Xenopus laevis smc4 (Structural maintenance of chromosomes protein 4) [P50532]

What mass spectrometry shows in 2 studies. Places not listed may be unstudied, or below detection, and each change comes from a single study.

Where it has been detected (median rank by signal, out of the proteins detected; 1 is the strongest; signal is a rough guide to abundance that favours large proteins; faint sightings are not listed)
oocytes  no. 1500 of 5100 (1 study)

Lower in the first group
dexamethasone (48 h) vs not induced, in Xenopus laevis A6-MCI kidney epithelial cells (inducible Multicilin): 1.6-fold (n=3)
dexamethasone (72 h) vs not induced, in Xenopus laevis A6-MCI kidney epithelial cells (inducible Multicilin): 2-fold (n=3)